# Staphylococcus aureus Glycosyl transferase, group 1 family protein (SAUSA300_0549) [A0A0H2XI10]

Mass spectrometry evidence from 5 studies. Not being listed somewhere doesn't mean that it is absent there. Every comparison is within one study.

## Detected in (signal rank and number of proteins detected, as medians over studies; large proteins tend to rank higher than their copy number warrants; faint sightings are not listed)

cultured cells: #910 of 1700 (4 studies, 680 to 1100)

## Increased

16 h vs 3 h of growth, in cells of Staphylococcus aureus USA300 LAC grown in TSB: 1.6x (n=4)
cefazolin (16 µg/mL) vs untreated, in Staphylococcus aureus USA300 JE2 cultures in BHI broth: 1.7x (n=3)